Title: Gallus gallus LOC107057318 – Uncharacterized protein

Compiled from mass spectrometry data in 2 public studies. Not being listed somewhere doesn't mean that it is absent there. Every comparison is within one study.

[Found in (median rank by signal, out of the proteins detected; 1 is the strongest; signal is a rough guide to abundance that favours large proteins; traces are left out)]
chondrogenic micromass culture: no. 3800 of 5900 (1 study)
brain: no. 4000 of 6300 (1 study)

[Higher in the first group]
day 15 vs day 1 of chondrogenic culture — chondrogenic micromass cultures from chicken embryonic limb bud chondroprogenitor cells — 1.8× (n=3)